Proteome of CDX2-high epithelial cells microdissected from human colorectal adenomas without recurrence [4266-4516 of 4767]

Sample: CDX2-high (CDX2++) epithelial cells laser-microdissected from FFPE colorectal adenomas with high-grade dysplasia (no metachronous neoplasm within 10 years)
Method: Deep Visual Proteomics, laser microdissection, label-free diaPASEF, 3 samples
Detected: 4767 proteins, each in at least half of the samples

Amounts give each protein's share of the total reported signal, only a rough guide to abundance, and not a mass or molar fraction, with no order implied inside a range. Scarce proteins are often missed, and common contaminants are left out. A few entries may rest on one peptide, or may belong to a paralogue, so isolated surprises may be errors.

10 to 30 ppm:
Gene	Name
ACOX3	Peroxisomal acyl-coenzyme A oxidase 3
ACP2	Lysosomal acid phosphatase
ADIRF	Adipogenesis regulatory factor
AGT	Angiotensinogen
ANKS1A	Ankyrin repeat and SAM domain-containing protein 1A
AP1M1	AP-1 complex subunit mu-1
APOC3	Apolipoprotein C-III
ARAF	Serine/threonine-protein kinase A-Raf
ARAP1	Arf-GAP with Rho-GAP domain, ANK repeat and PH domain-containing protein 1
ARID3A	AT-rich interactive domain-containing protein 3A
ARIH1	E3 ubiquitin-protein ligase ARIH1
ATF7IP	Activating transcription factor 7-interacting protein 1
ATPAF2	ATP synthase mitochondrial F1 complex assembly factor 2
AUP1	Lipid droplet-regulating VLDL assembly factor AUP1
BAG5	BAG family molecular chaperone regulator 5
BIN3	Bridging integrator 3
BMP2K	BMP-2-inducible protein kinase
BPHL	Serine hydrolase BPHL
BRCC3	Lys-63-specific deubiquitinase
BTAF1	TATA-binding protein-associated factor 172
C4BPA	C4b-binding protein alpha chain
C6orf132	Uncharacterized protein C6orf132
CA9	Carbonic anhydrase 9
CCDC134	Coiled-coil domain-containing protein 134
CCDC88B	Coiled-coil domain-containing protein 88B
CCNY	Cyclin-Y
CDK5	Cyclin-dependent kinase 5
CDS2	Phosphatidate cytidylyltransferase 2
CES3	Carboxylesterase 3
CGGBP1	CGG triplet repeat-binding protein 1
CLCN3	H(+)/Cl(-) exchange transporter 3
COMMD3	COMM domain-containing protein 3
COMMD3-BMI1	Polycomb complex protein BMI-1
COMMD4	COMM domain-containing protein 4
CPSF4	Cleavage and polyadenylation specificity factor subunit 4
CTSA	Lysosomal protective protein
CWF19L1	CWF19-like protein 1
CXXC1	CXXC-type zinc finger protein 1
DCUN1D1	DCN1-like protein 1
DDX41	
DHX29	ATP-dependent RNA helicase DHX29
DMAC1	Distal membrane-arm assembly complex protein 1
DNAJB6	DnaJ homolog subfamily B member 6
DNAJC10	DnaJ homolog subfamily C member 10
DUOXA2	Dual oxidase maturation factor 2
DYM	Dymeclin
EDRF1	Erythroid differentiation-related factor 1
EML5	Echinoderm microtubule-associated protein-like 5
ERBIN	Erbin
FA2H	Fatty acid 2-hydroxylase
FAM110C	Protein FAM110C
FAM120B	Constitutive coactivator of peroxisome proliferator-activated receptor gamma
FAM234A	Protein FAM234A
FAM241B	Protein FAM241B
FAM83E	Protein FAM83E
FCHO1	FCH and mu domain containing endocytic adaptor 1
FECH	Ferrochelatase, mitochondrial
FIBP	Acidic fibroblast growth factor intracellular-binding protein
FLAD1	FAD synthase
FREM1	FRAS1-related extracellular matrix protein 1
GATD1	Glutamine amidotransferase-like class 1 domain-containing protein 1
GBP2	Guanylate-binding protein 2
GFER	Growth factor, augmenter of liver regeneration
GLIPR2	Golgi-associated plant pathogenesis-related protein 1
GOLT1B	Vesicle transport protein GOT1B
GPATCH8	G patch domain-containing protein 8
GPCPD1	Glycerophosphocholine phosphodiesterase GPCPD1
GRHL2	Grainyhead-like protein 2 homolog
GSTZ1	Maleylacetoacetate isomerase
GTF2H1	General transcription factor IIH subunit 1
GTPBP6	Putative GTP-binding protein 6
GTPBP8	GTP-binding protein 8
hCG_1984214	Small ribosomal subunit protein uS17m
HDAC6	Protein deacetylase HDAC6
HDHD2	Haloacid dehalogenase-like hydrolase domain-containing protein 2
HELZ2	3'-5' exoribonuclease HELZ2
HIKESHI	Protein Hikeshi
HMBS	Porphobilinogen deaminase
HRG	Histidine-rich glycoprotein
HSD17B2	17-beta-hydroxysteroid dehydrogenase type 2
HYI	Putative hydroxypyruvate isomerase
IFITM3	Interferon-induced transmembrane protein 3
IFT27	Intraflagellar transport protein 27 homolog
IMPDH1	Inosine-5'-monophosphate dehydrogenase 1
INPP1	Inositol polyphosphate 1-phosphatase
INPPL1	Phosphatidylinositol 3,4,5-trisphosphate 5-phosphatase 2
IRF3	Interferon regulatory factor 3
ISCA2	Iron-sulfur cluster assembly 2 homolog, mitochondrial
ITGB7	Integrin beta-7
KIFBP	KIF-binding protein
KRTCAP3	Keratinocyte-associated protein 3
LAMTOR5	Ragulator complex protein LAMTOR5
LATS1	Serine/threonine-protein kinase LATS1
LPCAT1	Lysophosphatidylcholine acyltransferase 1
LTV1	Protein LTV1 homolog
MAPK1IP1L	MAPK-interacting and spindle-stabilizing protein-like
MBOAT2	Membrane-bound glycerophospholipid O-acyltransferase 2
MCM3AP	Germinal-center associated nuclear protein
MECP2	Methyl-CpG-binding protein 2
MED24	Mediator of RNA polymerase II transcription subunit 24
METTL1	tRNA (guanine-N(7)-)-methyltransferase
METTL13	eEF1A lysine and N-terminal methyltransferase
MFSD1	Lysosomal dipeptide transporter MFSD1
MINK1	Misshapen-like kinase 1
MNDA	Myeloid cell nuclear differentiation antigen
MPHOSPH10	U3 small nucleolar ribonucleoprotein protein MPP10
MRGBP	MRG/MORF4L-binding protein
MRPL20	Large ribosomal subunit protein bL20m
MSH3	DNA mismatch repair protein Msh3
MSRA	Mitochondrial peptide methionine sulfoxide reductase
MUC12	Mucin-12
MVK	Mevalonate kinase
MYL9	Myosin regulatory light polypeptide 9
NAAA	N-acylethanolamine-hydrolyzing acid amidase
NAXE	NAD(P)H-hydrate epimerase
NDUFA11	NADH dehydrogenase [ubiquinone] 1 alpha subcomplex subunit 11
NDUFB7	NADH dehydrogenase [ubiquinone] 1 beta subcomplex subunit 7
NDUFS5	NADH dehydrogenase [ubiquinone] iron-sulfur protein 5
NEK7	Serine/threonine-protein kinase Nek7
NFATC2IP	NFATC2-interacting protein
NHEJ1	Non-homologous end-joining factor 1
NHERF2	Na(+)/H(+) exchange regulatory cofactor NHE-RF2
NOC4L	Nucleolar complex protein 4 homolog
NOL9	Polynucleotide 5'-hydroxyl-kinase NOL9
NOMO3	BOS complex subunit NOMO3
NOP53	Ribosome biogenesis protein NOP53
NOS2	Nitric oxide synthase, inducible
NR2C2	Nuclear receptor subfamily 2 group C member 2
NUCB2	Nucleobindin-2
NUDCD3	NudC domain-containing protein 3
NVL	Nuclear valosin-containing protein-like
OS9	Protein OS-9
OSBPL8	Oxysterol-binding protein-related protein 8
OVCA2	Esterase OVCA2
PAK1IP1	p21-activated protein kinase-interacting protein 1
PAQR8	Membrane progestin receptor beta
PARG	Poly(ADP-ribose) glycohydrolase
PARS2	Probable proline--tRNA ligase, mitochondrial
PDE6D	Retinal rod rhodopsin-sensitive cGMP 3',5'-cyclic phosphodiesterase subunit delta
PELO	Protein pelota homolog
PHC3	Polyhomeotic-like protein 3
PHIP	PH-interacting protein
PIK3C3	Phosphatidylinositol 3-kinase catalytic subunit type 3
PITPNA	Phosphatidylinositol transfer protein alpha isoform
PLA2G4F	Cytosolic phospholipase A2 zeta
PLD1	Phospholipase D1
PLEK2	Pleckstrin-2
PLEKHA1	Pleckstrin homology domain-containing family A member 1
PLPP6	Polyisoprenoid diphosphate/phosphate phosphohydrolase PLPP6
POGZ	Pogo transposable element with ZNF domain
POU2F1	POU domain, class 2, transcription factor 1
PPP1R10	Serine/threonine-protein phosphatase 1 regulatory subunit 10
PPP1R12C	Protein phosphatase 1 regulatory subunit 12C
PPP2R1B	Serine/threonine-protein phosphatase 2A 65 kDa regulatory subunit A beta isoform
PPP6R1	Serine/threonine-protein phosphatase 6 regulatory subunit 1
PRR15	Proline-rich protein 15
PRUNE1	Exopolyphosphatase PRUNE1
PSEN1	Presenilin-1
PSMG3	Proteasome assembly chaperone 3
PTPMT1	Phosphatidylglycerophosphatase and protein-tyrosine phosphatase 1
PTPN12	Tyrosine-protein phosphatase non-receptor type 12
QSOX2	Sulfhydryl oxidase 2
RAB9A	Ras-related protein Rab-9A
RAP2B	Ras-related protein Rap-2b
RB1	Retinoblastoma-associated protein
RBBP9	Serine hydrolase RBBP9
RCC1L	RCC1-like G exchanging factor-like protein
RELCH	RAB11-binding protein RELCH
RNF123	E3 ubiquitin-protein ligase RNF123
RNMT	mRNA cap guanine-N(7) methyltransferase
ROCK1	Rho-associated protein kinase 1
RPE	Ribulose-phosphate 3-epimerase
RPP38	Ribonuclease P protein subunit p38
RRAS2	Ras-related protein R-Ras2
RRS1	Ribosome biogenesis regulatory protein homolog
S100A8	Protein S100-A8
SAP30BP	SAP30 binding protein
SCD	Stearoyl-CoA desaturase
SEC14L2	SEC14-like protein 2
SENP3	Sentrin-specific protease 3
SETD7	Histone-lysine N-methyltransferase SETD7
SLC16A1	Monocarboxylate transporter 1
SLC26A2	Sulfate transporter
SLC26A6	Solute carrier family 26 member 6
SMAD5	Mothers against decapentaplegic homolog 5
SMARCD1	SWI/SNF-related matrix-associated actin-dependent regulator of chromatin subfamily D member 1
SMG9	Nonsense-mediated mRNA decay factor SMG9
SNRNP27	U4/U6.U5 small nuclear ribonucleoprotein 27 kDa protein
SORBS1	Sorbin and SH3 domain-containing protein 1
SOWAHC	Ankyrin repeat domain-containing protein SOWAHC
SP2	Transcription factor Sp2
SPAST	Spastin
SPATS2L	SPATS2-like protein
SPG21	Maspardin
SPINK1	Serine protease inhibitor Kazal-type 1
STAMBPL1	AMSH-like protease
STIM1	Stromal interaction molecule 1
STX16-NPEPL1	Syntaxin-16
SUMF1	Formylglycine-generating enzyme
TAF8	Transcription initiation factor TFIID subunit 8
TAF9	Transcription initiation factor TFIID subunit 9
TAGLN	Transgelin
TBC1D10B	TBC1 domain family member 10B
TCEA3	Transcription elongation factor A protein 3
TGOLN2	Trans-Golgi network integral membrane protein 2
THOC1	THO complex subunit 1
THYN1	Thymocyte nuclear protein 1
TIMP1	Metalloproteinase inhibitor 1
TJAP1	Tight junction-associated protein 1
TK2	Thymidine kinase 2, mitochondrial
TMEM165	Putative divalent cation/proton antiporter TMEM165
TMEM168	Transmembrane protein 168
TMEM177	Transmembrane protein 177
TMEM87A	Transmembrane protein 87A
TMEM9	Proton-transporting V-type ATPase complex assembly regulator TMEM9
TNFRSF6B	Tumor necrosis factor receptor superfamily member 6B
TOMM7	Mitochondrial import receptor subunit TOM7 homolog
TOX4	TOX high mobility group box family member 4
TPD52L1	Tumor protein D53
TPRN	Taperin
TPX2	Targeting protein for Xklp2
TRAFD1	TRAF-type zinc finger domain-containing protein 1
TRIM14	Tripartite motif-containing protein 14
TRIM3	Tripartite motif-containing protein 3
TRIM33	E3 ubiquitin-protein ligase TRIM33
TRIM65	E3 ubiquitin-protein ligase TRIM65
TRIP13	Pachytene checkpoint protein 2 homolog
TXN2	Thioredoxin, mitochondrial
UBE2O	(E3-independent) E2 ubiquitin-conjugating enzyme
UCK2	Uridine-cytidine kinase 2
UFSP2	Ufm1-specific protease 2
UGT2A3	UDP-glucuronosyltransferase 2A3
UPF2	Regulator of nonsense transcripts 2
UQCC2	Ubiquinol-cytochrome c reductase complex assembly factor 2
USP3	Ubiquitin carboxyl-terminal hydrolase
VAMP7	Vesicle-associated membrane protein 7
VIRMA	Protein virilizer homolog
VPS16	Vacuolar protein sorting-associated protein 16 homolog
VPS33B	Vacuolar protein sorting-associated protein 33B
VPS35L	VPS35 endosomal protein-sorting factor-like
WDR33	pre-mRNA 3' end processing protein WDR33
WDR4	tRNA (guanine-N(7)-)-methyltransferase non-catalytic subunit WDR4
WFS1	Wolframin
WIPF1	WAS/WASL-interacting protein family member 1
YIF1A	Protein YIF1A
ZC3H4	Zinc finger CCCH domain-containing protein 4
ZC3H7B	Zinc finger CCCH domain-containing protein 7B
ZCCHC17	Zinc finger CCHC domain-containing protein 17
ZMYM3	Zinc finger MYM-type protein 3
ZMYM4	Zinc finger MYM-type protein 4
ZNF706	Zinc finger protein 706